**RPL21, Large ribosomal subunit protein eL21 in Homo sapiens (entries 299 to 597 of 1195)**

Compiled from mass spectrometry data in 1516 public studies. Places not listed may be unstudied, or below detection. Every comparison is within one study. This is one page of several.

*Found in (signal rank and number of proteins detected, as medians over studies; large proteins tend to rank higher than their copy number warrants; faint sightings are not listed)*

* myotubes — no. 290 of 2500 (3 studies, 230 to 350)
* NCI-H23 cells — no. 430 of 5400 (2 studies, 420 to 440)
* RPMI-8226 cells — no. 410 of 4900 (3 studies, 370 to 820)
* CD4+CCR6+ T cells — no. 410 of 5000 (1 study)
* Huh7 cells (Homo sapiens with Severe acute respiratory syndrome coronavirus 2) — no. 450 of 5900 (2 studies, 240 to 670)
* MKN45 cells — no. 290 of 2400 (1 study)
* enteroids — no. 470 of 6300 (1 study)
* AML blasts — no. 450 of 5800 (2 studies, 400 to 500)
* HFF-1 cells (Homo sapiens with Human betaherpesvirus 5) — no. 420 of 5100 (1 study)
* SW48 cells — no. 350 of 3400 (1 study)
* U2OS cells — no. 420 of 4800 (20 studies, middle half 270 to 740)
* thymus — no. 330 of 3100 (1 study)
* H4 neuroglioma cells — no. 350 of 3500 (1 study)
* A549-ACE2 cells — no. 460 of 5700 (3 studies, 260 to 850)
* induced regulatory T cells — no. 360 of 3500 (1 study)
* H1975 cells — no. 330 of 3000 (1 study)
* 1321N1 cells — no. 630 of 11000 (1 study)
* Caki-2 cells — no. 280 of 2100 (2 studies, 270 to 290)
* peripheral blood leukemia cells — no. 460 of 5600 (3 studies, 390 to 460)
* Huh1 cells — no. 470 of 5900 (2 studies, 150 to 790)
* U-937 cells — no. 430 of 4900 (7 studies, 120 to 690)
* KARPAS-45 cells — no. 360 of 3400 (1 study)
* SNU-475 cells — no. 200 of 1000 (1 study)
* renal proximal tubular epithelial cells (Homo sapiens with BK polyomavirus) — no. 540 of 7500 (1 study)
* MRC-5 cells (Homo sapiens with Simian adenovirus Y25 with Severe acute respiratory syndrome coronavirus 2) — no. 480 of 5900 (1 study)
* glioblastoma stem cells — no. 340 of 2900 (2 studies, 250 to 420)
* HepG2 cells — no. 480 of 5800 (21 studies, middle half 290 to 1000)
* midbrain organoids — no. 490 of 6300 (1 study)
* pluripotent stem cells — no. 470 of 5600 (1 study)
* A549-ACE2 cells (Homo sapiens with Severe acute respiratory syndrome coronavirus 2) — no. 470 of 5700 (3 studies, 260 to 900)
* urothelial cells (Homo sapiens with BK polyomavirus) — no. 540 of 7500 (1 study)
* pelvis — no. 460 of 5400 (1 study)
* ovarian carcinoma — no. 420 of 4400 (1 study)
* A431/CCKBR cells — no. 370 of 3500 (1 study)
* cultured adipocytes — no. 490 of 6000 (1 study)
* WPMY-1 cells — no. 350 of 3100 (1 study)
* PSN1 cells — no. 600 of 8900 (1 study)
* Hs 578T cells — no. 480 of 5600 (2 studies, 390 to 570)
* WM989-A6-G3 cells — no. 110 of 280 (1 study)
* HaCaT cells — no. 310 of 2300 (10 studies, middle half 250 to 520)
* NALM-6 cells — no. 580 of 8100 (1 study)
* Purkinje cells — no. 380 of 3400 (1 study)
* THP-1 cells (Homo sapiens with Semliki Forest virus) — no. 460 of 4900 (1 study)
* U-87 MG cells — no. 470 of 5200 (4 studies, 130 to 780)
* LOUCY cells — no. 390 of 3600 (1 study)
* Kasumi-1 cells — no. 440 of 4500 (3 studies, 160 to 1700)
* bone marrow plasma cells — no. 460 of 4900 (2 studies, 350 to 570)
* KG-1a cells — no. 510 of 6000 (1 study)
* HEL cells — no. 490 of 5500 (1 study)
* amniotic fluid cells — no. 340 of 2700 (1 study)
* H4 cells — no. 470 of 5100 (1 study)
* urothelial cells — no. 570 of 7500 (1 study)
* RPTEC/TERT1 cells — no. 380 of 3300 (2 studies, 250 to 510)
* C-28/I2 cells — no. 410 of 3800 (1 study)
* medulloblastoma tumor — no. 600 of 8300 (1 study)
* T-ALL cells — no. 460 of 4800 (2 studies, 420 to 500)
* renal proximal tubular epithelial cells — no. 580 of 7500 (1 study)
* NUGC-4 cells — no. 320 of 2300 (1 study)
* A549 cells (Homo sapiens with Simian adenovirus Y25 with Severe acute respiratory syndrome coronavirus 2) — no. 540 of 6400 (1 study)
* pancreatic stellate cells — no. 340 of 2600 (2 studies, 210 to 480)
* HFFF-TERT fibroblasts — no. 560 of 6900 (2 studies, 450 to 670)
* HFFF-TERT fibroblasts (Homo sapiens with Vaccinia virus) — no. 560 of 6900 (2 studies, 460 to 660)
* iPSC-derived myoblasts — no. 510 of 5700 (1 study)
* esophagus — no. 390 of 3400 (5 studies, 160 to 780)
* intervertebral disc (Homo sapiens with Mycobacterium tuberculosis) — no. 250 of 1400 (1 study)
* fibroblasts (Homo sapiens with Murine respirovirus) — no. 580 of 7300 (1 study)
* ventricular zone — no. 340 of 2600 (1 study)
* ALL-SIL cells — no. 390 of 3300 (1 study)
* myoblasts — no. 350 of 2700 (2 studies, 260 to 450)
* CD34+ bone marrow cells — no. 440 of 4100 (1 study)
* CD4+ T cells — no. 490 of 5200 (4 studies, 320 to 600)
* MCF7 cells — no. 440 of 4200 (36 studies, middle half 280 to 680)
* HEK293T cells (Homo sapiens with Severe acute respiratory syndrome coronavirus 2) — no. 500 of 5200 (1 study)
* peripheral blood AML blasts — no. 510 of 5500 (1 study)
* 2102Ep cells — no. 390 of 3200 (1 study)
* OCI-AML5 cells — no. 530 of 5900 (1 study)
* NCI-H838 cells — no. 390 of 3100 (1 study)
* CaOV3 cells — no. 490 of 5000 (1 study)
* NUGC cells — no. 330 of 2200 (1 study)
* embryonic stem cells — no. 590 of 7200 (5 studies, 150 to 680)
* cortical plate — no. 350 of 2600 (1 study)
* CD4+ CAR-T cells — no. 500 of 5100 (1 study)
* PLB-985 cells — no. 540 of 5900 (1 study)
* SUP-T1 cells — no. 360 of 2700 (2 studies)
* HPB-ALL cells — no. 400 of 3200 (1 study)
* kidney tubular epithelial cells — no. 670 of 9200 (1 study)
* iPSC-derived cardiomyocyte differentiation culture — no. 460 of 4400 (1 study)
* OVCAR-8 cells — no. 540 of 6000 (3 studies, 130 to 1000)
* THP-1 macrophages — no. 440 of 4000 (10 studies, middle half 350 to 540)
* iPSC-derived cardioids — no. 480 of 4600 (1 study)
* NB4 cells — no. 500 of 4900 (2 studies, 460 to 530)
* bone marrow — no. 440 of 3800 (2 studies, 140 to 740)
* Caco-2 cells (Homo sapiens with Severe acute respiratory syndrome coronavirus 2) — no. 510 of 5100 (4 studies, 350 to 690)
* mobilized peripheral blood CD34+ cells — no. 650 of 8300 (1 study)
* exocrine pancreas — no. 540 of 5800 (2 studies, 200 to 890)
* SUIT-2 cells — no. 340 of 2300 (2 studies, 300 to 380)
* leukemic stem/progenitor cells — no. 640 of 7800 (1 study)
* HSMM-C3 cells — no. 460 of 4100 (1 study)
* DKFZ-BT40 cells — no. 540 of 5600 (1 study)
* HL-60 cells — no. 490 of 4600 (6 studies, 220 to 1300)
* stem cell-derived islets — no. 500 of 4700 (1 study)
* HEL92.1.7 cells — no. 560 of 5800 (1 study)
* MEL202 R625G-DEG cells — no. 650 of 7900 (1 study)
* C1R cells — no. 350 of 2200 (1 study)
* UT-7 cells — no. 560 of 5900 (1 study)
* HFFF-TERT fibroblasts (Homo sapiens with Human betaherpesvirus 5) — no. 620 of 7000 (2 studies, 450 to 780)
* bone marrow mesenchymal stromal cells — no. 510 of 4800 (2 studies, 510 to 520)
* NBL-S cells — no. 460 of 3900 (1 study)
* RPE1 cells — no. 410 of 3000 (5 studies, 160 to 680)
* Panc-1 cells — no. 550 of 5300 (9 studies, middle half 390 to 580)
* synovial fibroblasts — no. 580 of 6000 (1 study)
* PC-3 cells — no. 600 of 6400 (9 studies, middle half 360 to 820)
* iPSC-derived astrocytes — no. 620 of 6800 (4 studies, 230 to 970)
* blastocyst — no. 570 of 5800 (1 study)
* nasal epithelium ALI culture (Homo sapiens with Severe acute respiratory syndrome coronavirus 2) — no. 500 of 4300 (1 study)
* PNT1A cells — no. 550 of 5300 (1 study)
* MKL-1 cells (Homo sapiens with Merkel cell polyomavirus) — no. 470 of 3900 (1 study)
* BT-549 cells — no. 580 of 5900 (4 studies, 300 to 1200)
* HPDE cells — no. 380 of 2500 (1 study)
* olfactory mucosa — no. 440 of 3300 (1 study)
* SUM159PT cells — no. 570 of 5600 (6 studies, 140 to 3200)
* tumor — no. 610 of 6200 (1 study)
* 786-O cells — no. 330 of 1900 (2 studies, 260 to 410)
* KMS-34 cells — no. 520 of 4700 (1 study)
* SU-DIPGXIII cells — no. 390 of 2600 (1 study)
* lung adenocarcinoma cells — no. 580 of 5600 (3 studies, 290 to 680)
* hepatic stellate cells — no. 620 of 6400 (1 study)
* HepAD38 cells — no. 510 of 4400 (1 study)
* LNCaP cells — no. 550 of 5000 (8 studies, middle half 340 to 700)
* CD8+ T cell clones — no. 410 of 2800 (1 study)
* PL45 cells — no. 390 of 2500 (1 study)
* cancer cell lines — no. 650 of 6900 (2 studies, 45 to 1300)
* differentiated SH-SY5Y cells — no. 280 of 1300 (1 study)
* PC-3 and PC-3M cells — no. 400 of 2600 (1 study)
* proximal tubular epithelial cells — no. 620 of 6400 (1 study)
* pancreatic cancer cells — no. 620 of 6300 (3 studies, 230 to 1200)
* intestinal organoid monolayers (Homo sapiens with microbial community) — no. 620 of 6300 (1 study)
* nasal epithelium ALI culture — no. 520 of 4300 (1 study)
* cardiac fibroblasts — no. 450 of 3200 (2 studies, 380 to 510)
* esophageal epithelium — no. 400 of 2500 (1 study)
* breast tumor — no. 450 of 3200 (9 studies, middle half 350 to 660)
* BxPC-3 cells — no. 420 of 2800 (4 studies, 160 to 520)
* SK-N-SH cells (Homo sapiens with Severe acute respiratory syndrome coronavirus 2) — no. 540 of 4600 (1 study)
* memory T cells — no. 590 of 5500 (1 study)
* foreskin fibroblasts — no. 440 of 3000 (3 studies, 160 to 2300)
* stem cell-derived cerebral organoids — no. 600 of 5600 (1 study)
* epidermis of skin equivalent — no. 490 of 3700 (1 study)
* induced neurons — no. 620 of 5900 (5 studies, 480 to 1400)
* Ewing sarcoma cells — no. 700 of 7300 (1 study)
* WaGa cells (Homo sapiens with Merkel cell polyomavirus) — no. 520 of 4200 (1 study)
* ARPE-19 cells — no. 660 of 6600 (2 studies, 290 to 1000)
* liver microtissues — no. 300 of 1300 (1 study)
* OE19 cells — no. 470 of 3200 (1 study)
* breast — no. 510 of 3900 (4 studies, 280 to 3500)
* T cells — no. 510 of 3700 (7 studies, 120 to 1000)
* bronchial epithelial cells (Homo sapiens with Severe acute respiratory syndrome-related coronavirus) — no. 610 of 5400 (1 study)
* RH36 cells — no. 540 of 4300 (1 study)
* Huh7 cells (Homo sapiens with SARS coronavirus) — no. 670 of 6500 (1 study)
* BT-20 cells — no. 650 of 6000 (2 studies, 110 to 1200)
* ML-2 cells — no. 640 of 5800 (1 study)
* myoblasts (Homo sapiens with Zika virus) — no. 480 of 3300 (1 study)
* iPSC-derived skeletal muscle cells — no. 290 of 1200 (1 study)
* bone marrow reticulocytes — no. 350 of 1700 (1 study)
* SK-OV-3 cells — no. 490 of 3400 (6 studies, 42 to 770)
* Mono-Mac-6 cells — no. 650 of 6000 (1 study)
* MCF7-TR cells — no. 300 of 1300 (1 study)
* neuroblastoma cells — no. 530 of 3800 (1 study)
* placental villi — no. 480 of 3200 (1 study)
* CD8+ CAR-T cells — no. 680 of 6400 (1 study)
* Hs 766T cells — no. 420 of 2400 (2 studies, 400 to 440)
* vestibular schwannoma — no. 200 of 530 (1 study)
* MOLT-4 cells — no. 640 of 5600 (2 studies, 530 to 760)
* iPSC-derived macrophages — no. 580 of 4500 (4 studies, 410 to 1100)
* 2-cell embryo — no. 670 of 6100 (1 study)
* glioblastoma tumor — no. 480 of 3100 (1 study)
* placental villi (Homo sapiens with Zika virus) — no. 490 of 3200 (1 study)
* AsPC-1 cells — no. 550 of 4000 (3 studies, 510 to 940)
* RMG-1 cells — no. 440 of 2500 (1 study)
* lung — no. 550 of 3900 (8 studies, middle half 330 to 890)
* bronchial epithelial cells (Homo sapiens with Severe acute respiratory syndrome coronavirus 2) — no. 650 of 5400 (1 study)
* cerebral organoids — no. 650 of 5400 (9 studies, middle half 460 to 780)
* LNCaP-abl cells — no. 390 of 1900 (1 study)
* iPSC-derived midbrain dopaminergic neurons — no. 740 of 6800 (2 studies, 560 to 910)
* LS1034 cells — no. 790 of 7900 (1 study)
* LN-229 cells — no. 480 of 2900 (1 study)
* SW480 and SW620 cells — no. 540 of 3700 (1 study)
* brain organoids (Homo sapiens with Oropouche virus) — no. 650 of 5200 (1 study)
* monocytes (Homo sapiens with Zika virus) — no. 480 of 2800 (1 study)
* SET-2 cells — no. 690 of 5900 (1 study)
* meibomian gland carcinoma cells — no. 550 of 3800 (1 study)
* UMRC-2 cells — no. 440 of 2400 (1 study)
* A673 cells — no. 700 of 5900 (2 studies, 580 to 810)
* KBM-7 cells — no. 790 of 7500 (1 study)
* AML cells — no. 690 of 5800 (4 studies, 240 to 1500)
* RS4;11 cells — no. 690 of 5800 (1 study)
* HCCLM3 cells — no. 700 of 5800 (1 study)
* frontal lobe — no. 500 of 3000 (1 study)
* AC16 cells (Homo sapiens with Severe acute respiratory syndrome coronavirus 2) — no. 610 of 4400 (1 study)
* A549 cells (Homo sapiens with Human adenovirus C serotype 5) — no. 690 of 5600 (1 study)
* HFE cells — no. 380 of 1700 (1 study)
* HCT-15 cells — no. 710 of 5900 (2 studies, 120 to 1300)
* podocytes — no. 480 of 2700 (2 studies, 410 to 550)
* triple-negative breast cancer cells — no. 450 of 2300 (1 study)
* HGEK-16 gingival keratinocytes (Homo sapiens with Aggregatibacter aphrophilus) — no. 540 of 3300 (1 study)
* PL-21 cells — no. 710 of 5700 (1 study)
* ovary — no. 570 of 3600 (2 studies, 560 to 580)
* bone marrow stromal cells — no. 500 of 2800 (2 studies, 420 to 590)
* LM3 cells — no. 690 of 5300 (1 study)
* exocrine pancreas parenchyma — no. 470 of 2500 (1 study)
* intestine — no. 460 of 2400 (2 studies, 97 to 830)
* HGEK-16 gingival keratinocytes (Homo sapiens with Aggregatibacter aphrophilus with Aggregatibacter actinomycetemcomitans) — no. 550 of 3300 (1 study)
* A-498 cells — no. 700 of 5300 (2 studies, 260 to 1100)
* NT2-D1 cells — no. 670 of 4800 (1 study)
* skin-derived mast cells — no. 610 of 4100 (1 study)
* dermal lymphatic endothelial cells — no. 660 of 4600 (1 study)
* 451Lu cells — no. 610 of 4000 (1 study)
* A375R cells — no. 730 of 5600 (1 study)
* amnion — no. 450 of 2100 (1 study)
* SKM-1 cells — no. 760 of 6000 (1 study)
* N/TERT-1 keratinocytes — no. 810 of 6900 (1 study)
* bronchial epithelial cells — no. 600 of 3700 (3 studies, 250 to 800)
* cartilage chondrocytes — no. 540 of 3100 (1 study)
* HK-2 cells (Homo sapiens with Severe acute respiratory syndrome coronavirus 2) — no. 650 of 4300 (1 study)
* pleura — no. 730 of 5500 (1 study)
* CHLA-266 cells — no. 510 of 2700 (1 study)
* C-33 A cells — no. 360 of 1400 (1 study)
* choroid plexus organoids — no. 780 of 6300 (1 study)
* Capan-2 cells — no. 480 of 2400 (3 studies, 360 to 830)
* THP-1 cells (Homo sapiens with Mycobacterium marinum) — no. 550 of 3100 (1 study)
* HGEK-16 gingival keratinocytes — no. 550 of 3100 (1 study)
* tonsil — no. 600 of 3600 (2 studies, 380 to 820)
* lung tumor — no. 680 of 4700 (5 studies, 490 to 3100)
* CFPAC-1 cells — no. 460 of 2200 (2 studies, 430 to 500)
* gingival fibroblasts (Homo sapiens with Human alphaherpesvirus 1) — no. 720 of 5200 (1 study)
* ovarian clear cell carcinoma cells — no. 780 of 6100 (1 study)
* 92-1 cells — no. 550 of 2900 (1 study)
* iPSC-derived endothelial cells — no. 830 of 6700 (1 study)
* hepatocyte spheroids — no. 570 of 3200 (3 studies, 490 to 1200)
* mature monocyte-derived dendritic cells (Homo sapiens with human herpesvirus 2) — no. 630 of 3800 (1 study)
* 3D intestinal model (Homo sapiens with Entamoeba histolytica) — no. 360 of 1200 (1 study)
* uterine fluid — no. 500 of 2400 (1 study)
* HD-MB03 cells — no. 670 of 4300 (2 studies, 420 to 920)
* epidermis — no. 390 of 1400 (4 studies, 260 to 420)
* SGBS preadipocytes — no. 520 of 2600 (1 study)
* placenta barrier model — no. 860 of 7000 (1 study)
* liver metastasis — no. 860 of 7000 (1 study)
* granulosa cells — no. 600 of 3400 (3 studies, 500 to 1900)
* ME-1 cells — no. 780 of 5800 (1 study)
* iPSC-derived cardiomyocytes — no. 700 of 4600 (8 studies, middle half 530 to 870)
* ERα-CALUX cells — no. 710 of 4700 (1 study)
* HPAC cells — no. 510 of 2400 (3 studies, 440 to 1400)
* olfactory neuroepithelial cells — no. 560 of 2900 (1 study)
* cortical neurons — no. 480 of 2200 (1 study)
* MDA-MB-468 cells — no. 780 of 5600 (5 studies, 410 to 1000)
* endometrial stromal cells — no. 370 of 1300 (1 study)
* mesangial cells — no. 870 of 6800 (1 study)
* jejunal mucosa — no. 840 of 6400 (1 study)
* DKFZ-BT66 cells — no. 800 of 5700 (1 study)
* MM6 cells — no. 810 of 5900 (1 study)
* OMM2.5 cells — no. 610 of 3400 (1 study)
* neural stem cell spheroids — no. 540 of 2600 (1 study)
* H292 cells — no. 430 of 1700 (1 study)
* HPAF-II cells — no. 660 of 3800 (2 studies, 600 to 720)
* primary hepatocytes — no. 750 of 4900 (3 studies, 420 to 1100)
* hepatocytes — no. 640 of 3500 (7 studies, 400 to 820)
* monocyte-derived macrophages — no. 710 of 4300 (9 studies, middle half 390 to 740)
* colon — no. 710 of 4300 (9 studies, middle half 430 to 920)
* 3D intestinal model — no. 360 of 1100 (1 study)
* epidermal keratinocytes — no. 590 of 2900 (3 studies, 310 to 670)
* KCNR cells — no. 1000 of 8700 (1 study)
* naive B cells — no. 630 of 3300 (2 studies, 330 to 920)
* HFFF-TERT fibroblasts (Homo sapiens with human cytomegalovirus) — no. 830 of 5800 (1 study)
* organotypic epidermis — no. 900 of 6700 (1 study)
* NCH82 cells — no. 560 of 2600 (1 study)
* A549 cells (Homo sapiens with Influenza B virus) — no. 800 of 5300 (1 study)
* monocyte-derived mature dendritic cells — no. 690 of 3900 (1 study)
* alveolar type 2 epithelial cells — no. 560 of 2600 (1 study)
* ascending colon — no. 530 of 2300 (1 study)
* pancreatic tumor — no. 970 of 7600 (3 studies, 240 to 1300)
* heart left ventricle — no. 920 of 6800 (2 studies, 620 to 1200)
* mature monocyte-derived dendritic cells (Homo sapiens with human herpesvirus 1) — no. 680 of 3800 (1 study)
* giant cell tumor of bone cells — no. 940 of 7000 (1 study)
* GP2d cells — no. 880 of 6200 (1 study)
* BT-474 cells — no. 860 of 5800 (4 studies, 270 to 1600)
* cardiac organoids — no. 820 of 5200 (2 studies, 280 to 1400)
* pancreatic neuroendocrine neoplasm — no. 940 of 7000 (1 study)
* lymph node — no. 510 of 2000 (1 study)
* intestinal epithelial cell monolayers — no. 840 of 5500 (1 study)
* brain microvascular endothelial cells — no. 790 of 4900 (5 studies, 730 to 1300)
* SaOS-2 cells — no. 830 of 5400 (2 studies, 740 to 920)
* colorectal tumor — no. 720 of 4000 (5 studies, 480 to 1800)
* iPSC-derived microglia — no. 790 of 4800 (4 studies, 460 to 970)
* anterior lens capsule — no. 840 of 5500 (1 study)
* anus — no. 580 of 2600 (1 study)
* monocyte-derived mature dendritic cells (Homo sapiens with Human alphaherpesvirus 2) — no. 720 of 3900 (1 study)
* dentate gyrus — no. 810 of 4900 (1 study)
* kidney organoids — no. 720 of 3800 (2 studies, 540 to 900)
* HGEK-16 gingival keratinocytes (Homo sapiens with Aggregatibacter actinomycetemcomitans) — no. 670 of 3300 (1 study)
* CD8+ T cells — no. 570 of 2400 (4 studies, 410 to 620)